== Anln (Anillin), Mus musculus (entries 1 to 155 of 310) ==

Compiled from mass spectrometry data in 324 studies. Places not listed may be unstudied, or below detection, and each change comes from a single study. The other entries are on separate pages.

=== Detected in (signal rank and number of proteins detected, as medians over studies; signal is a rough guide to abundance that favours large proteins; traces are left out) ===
ML-1 cells; rank 350 of 7000 (1 study)
muscle satellite cells; rank 250 of 2700 (1 study)
B16-F10 cells; rank 460 of 7400 (1 study)
ovary; rank 500 of 7900 (1 study)
E0771 cells; rank 540 of 6000 (1 study)
CGR8 cells; rank 630 of 6000 (1 study)
CLU177 cells; rank 530 of 4100 (1 study)
ventral tegmental area; rank 480 of 3200 (1 study)
kidney medullary cells; rank 550 of 4200 (1 study)
MH22a cells; rank 720 of 6300 (1 study)
thalamus; rank 960 of 8800 (1 study)
gastruloids; rank 840 of 5000 (1 study)
midbrain; rank 850 of 5100 (1 study)
mammary tumor cells; rank 650 of 2700 (1 study)
LLC cells; rank 960 of 5500 (1 study)
spinal cord; rank 810 of 3400 (4 studies, 420 to 880)
embryonic stem cells; rank 980 of 4900 (26 studies, middle half 730 to 1300)
KPK cells; rank 860 of 3700 (1 study)
blastocyst; rank 980 of 4300 (4 studies, 940 to 2300)
CT26 cells; rank 690 of 2100 (1 study)
pluripotent stem cells; rank 1300 of 7000 (1 study)
round spermatids; rank 1300 of 7000 (1 study)
spinal cord neural stem cells; rank 1200 of 5400 (1 study)
pancreatic cancer organoids; rank 1100 of 5100 (1 study)
spermatogonia; rank 1300 of 5900 (2 studies, 1000 to 1500)
MPC3 cells; rank 870 of 2500 (1 study)
lung adenocarcinoma cells; rank 1300 of 5500 (1 study)
small cell lung cancer cells; rank 1400 of 5700 (1 study)
forebrain; rank 1600 of 7600 (1 study)
KP-1 cells; rank 1100 of 3600 (1 study)
corpus callosum; rank 1300 of 5100 (2 studies, 1100 to 1500)
embryonic fibroblasts; rank 1500 of 6400 (21 studies, middle half 1100 to 2100)
spermatocytes; rank 1600 of 7000 (1 study)
Pfa1 embryonic fibroblasts; rank 860 of 1900 (1 study)
NIH-3T3 cells; rank 1500 of 5300 (6 studies, 580 to 1900)
lung tumor-derived cells; rank 860 of 1800 (1 study)
hepatoma cells; rank 1900 of 8600 (1 study)
striatum; rank 1600 of 5400 (8 studies, middle half 1100 to 2000)
NSC-34 cells; rank 1800 of 6300 (1 study)
bone marrow-derived macrophages; rank 2000 of 7100 (4 studies, 740 to 4600)
late 2-cell embryo; rank 1700 of 5200 (2 studies)
anterior presomitic mesoderm; rank 2100 of 7500 (1 study)
Purkinje cells; rank 1300 of 2600 (1 study)
lung fibroblasts; rank 2100 of 7100 (1 study)
MII oocytes; rank 1800 of 5200 (2 studies, 1700 to 2000)
circle of Willis; rank 1600 of 4000 (1 study)
brain; rank 2000 of 5800 (30 studies, middle half 1400 to 2300)
somites; rank 2300 of 7500 (1 study)
blood progenitor cells; rank 2400 of 8300 (1 study)
posterior presomitic mesoderm; rank 2300 of 7400 (1 study)
late 1-cell embryo; rank 1900 of 5200 (2 studies)
embryo; rank 2000 of 5400 (2 studies, 1800 to 2100)
morula; rank 1800 of 4300 (2 studies, 1500 to 2100)
N9 microglia; rank 2200 of 6300 (1 study)
muscle stem cells; rank 2300 of 6900 (1 study)
MutuDC cells; rank 2200 of 6400 (1 study)
frontal cortex; rank 2000 of 5400 (2 studies, 1500 to 2600)
cerebellum; rank 1900 of 4800 (10 studies, middle half 1500 to 2200)
C2C12 cells; rank 2200 of 6100 (2 studies, 2100 to 2300)
lung tumor; rank 1900 of 4400 (1 study)
brain endothelial cells; rank 1900 of 4300 (1 study)
LM3 cells; rank 2200 of 5800 (1 study)
tenocytes; rank 2300 of 6200 (1 study)
head; rank 2300 of 5800 (1 study)
bone marrow inflammatory monocytes; rank 2400 of 6700 (1 study)
mIMCD-3 cells; rank 2200 of 5100 (2 studies, 1000 to 3400)
hypothalamus; rank 2400 of 6200 (6 studies, 1500 to 3600)
colon epithelial cells; rank 2500 of 6200 (2 studies, 580 to 4400)
immortalized macrophages; rank 2200 of 4900 (1 study)
fibroblasts; rank 2600 of 6400 (2 studies, 1500 to 3700)
cerebral cortex; rank 2400 of 5600 (8 studies, middle half 2000 to 2800)
hippocampus; rank 2300 of 4800 (27 studies, middle half 1900 to 2700)
1-cell embryo; rank 1600 of 2500 (1 study)
astrocytes; rank 2600 of 6200 (1 study)
induced regulatory T cells; rank 2000 of 3800 (1 study)
Pfa1 cells; rank 2100 of 4100 (1 study)
AML12 cells; rank 2500 of 5600 (2 studies, 2400 to 2600)
primary myoblasts; rank 2600 of 6000 (1 study)
Neuro-2a cells; rank 2800 of 6900 (3 studies, 2400 to 3300)
Ba/F3 cells; rank 2500 of 5300 (2 studies, 2300 to 2600)
pre-B cells; rank 1900 of 3100 (1 study)
J774A.1 cells; rank 2600 of 5900 (1 study)
embryo head; rank 3000 of 7400 (1 study)
cortex; rank 2700 of 5400 (2 studies, 2400 to 3000)
neural stem cells; rank 2800 of 6000 (2 studies, 2100 to 3600)
MEF cells; rank 2700 of 5100 (1 study)
Th2 cells; rank 3200 of 7200 (2 studies, 3000 to 3400)
cancer-associated fibroblasts; rank 2800 of 5500 (1 study)
cortical astrocytes; rank 3100 of 6500 (1 study)
leukemia stem cells; rank 3000 of 6100 (2 studies, 2100 to 4000)
T-cell blasts; rank 2500 of 4100 (1 study)
cardiac outflow tract; rank 3100 of 6200 (1 study)
GT1-7 cells; rank 2400 of 3700 (1 study)
nucleus accumbens; rank 2900 of 5400 (1 study)
testis; rank 3300 of 6600 (6 studies, 1200 to 5200)
spleen; rank 3700 of 8100 (4 studies, 3100 to 5900)
BV-2 cells; rank 3200 of 6200 (3 studies, 1600 to 5100)
preCFU-E bone marrow progenitors; rank 2800 of 4400 (1 study)
cytotoxic T cells; rank 3400 of 6700 (4 studies, 3200 to 3500)
retinal progenitor cells; rank 2900 of 4700 (1 study)
IMG microglial cells; rank 3700 of 7700 (2 studies, 2200 to 5100)
neuroblastoma tumor; rank 3900 of 8200 (2 studies, 3300 to 4400)
bone marrow monocytes; rank 2800 of 4200 (1 study)
B16 cells; rank 3200 of 5600 (1 study)
pericytes; rank 3100 of 5000 (1 study)
iKras PDAC cells; rank 3100 of 5100 (1 study)
prefrontal cortex; rank 3500 of 6200 (3 studies, 1600 to 4100)
kidney; rank 4200 of 8700 (2 studies, 3900 to 4500)
bEnd.3 cells; rank 3400 of 5300 (2 studies, 3300 to 3400)
Hepa 1-6 cells; rank 4100 of 7800 (1 study)
Hoxb8 progenitor cells; rank 3200 of 4800 (1 study)
spinal cord stem cell cultures; rank 4200 of 7700 (1 study)
lymph node T cells; rank 4000 of 7000 (1 study)
T cells; rank 3900 of 6800 (2 studies, 3900 to 4000)
bone marrow; rank 4300 of 7600 (2 studies, 4100 to 4500)
CD8+ T cells; rank 4100 of 6800 (8 studies, middle half 3200 to 4500)
immortalized bone marrow-derived macrophages; rank 3700 of 5700 (2 studies, 3100 to 4300)
MIN6 cells; rank 4500 of 8300 (1 study)
RAW264.7 cells; rank 3800 of 5500 (2 studies, 3300 to 4300)
B cells; rank 4700 of 7500 (1 study)
pancreatic cancer cells; rank 4900 of 7100 (1 study)

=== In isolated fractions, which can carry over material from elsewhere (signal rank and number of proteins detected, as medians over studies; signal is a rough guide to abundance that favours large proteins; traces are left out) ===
embryonic stem cells, nuclear extract; rank 130 of 3200 (2 studies, 110 to 140)
embryonic fibroblasts, chromatin gradient fraction 4; rank 160 of 1900 (1 study)
early differentiated embryonic stem cells, chromatin; rank 250 of 4200 (1 study)
brain and spinal cord, myelin; rank 270 of 4400 (1 study)
epiblast stem cells, chromatin; rank 290 of 4000 (1 study)
brain, myelin; rank 210 of 1300 (2 studies, 100 to 320)
embryonic stem cells, nucleus; rank 400 of 4200 (3 studies, 250 to 670)
spinal cord, insoluble fraction; rank 390 of 3800 (1 study)
RAW264.7 cells, phagosomes; rank 340 of 2800 (1 study)
embryonic stem cells, chromatin; rank 460 of 3200 (5 studies, 140 to 840)
embryonic stem cells, mitotic chromosomes; rank 690 of 3100 (1 study)
stem cells, chromatin; rank 930 of 4300 (1 study)
brain, membranes; rank 1100 of 4300 (2 studies, 880 to 1300)
embryonic stem cells, cytosol; rank 980 of 3300 (1 study)
MH-S cells, extracellular vesicles; rank 1200 of 4300 (1 study)
cerebral cortex, synaptoneurosomes; rank 2100 of 8600 (1 study)
C2C12 cells, cytoplasm; rank 1900 of 6900 (1 study)

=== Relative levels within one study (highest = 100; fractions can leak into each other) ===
brain 100, liver 14, kidney 12
blastocyst 100, 8-cell embryo 65, morula 62, 4-cell embryo 52, down to late 1-cell embryo 43
brain 100, liver 18, kidney 17
brain 100, spleen 40, bone marrow 31, stomach 14, down to large intestine 14
dorsal spinal cord 100, paw skin 6, dorsal root ganglion 5, sciatic nerve 2
fractions of neural stem cells: nucleus 100, whole 38, cytosol 22
septum 100, striatum 91, tectum 87, cerebellum 50, down to olfactory bulb 24
fractions of 4T1 cells: blebbisomes 100, large extracellular vesicles 75, small extracellular vesicles 36, motile vesicles 18, down to 2800 g pellet 15

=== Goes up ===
anti-CD40 + IL-4 (40 h) vs naive — B cells purified from lymph nodes of adult C57BL/6 mice — quantified only in CD40 + IL-4 (n=3)
anti-IgM (40 h) vs naive — B cells purified from lymph nodes of adult C57BL/6 mice — quantified only in IgM (n=3)
anti-IgM + anti-CD40 (40 h) vs naive — B cells purified from lymph nodes of adult C57BL/6 mice — quantified only in IgM + CD40 (n=3)
anti-IgM + anti-CD40 + IL-4 (40 h) vs naive — B cells purified from lymph nodes of adult C57BL/6 mice — quantified only in IgM + CD40 + IL-4 (n=3)
anti-IgM + IL-4 (40 h) vs naive — B cells purified from lymph nodes of adult C57BL/6 mice — quantified only in IgM + IL-4 (n=3)
blastocyst vs full-grown oocyte — blastocysts from C57BL/6J female x PWK/PhJ male mice, cultured in vitro from 8-cell embryos vs full-grown oocytes of C57BL/6J female mice — quantified only in Blastocyst (n=2)
aged vs postnatal day 25 — brain of mice — 5.5x (n=3)
T-cadherin siRNA vs control siRNA — C2C12 mouse myotubes — 2.3x (n=4)
late G1 (high phospho-Rb) vs G0/early G1 (low phospho-Rb) — activated OT-1 CD8 T cells expanded in culture from mouse lymph nodes, fixed and sorted by cell cycle phase — 2.2x (n=3)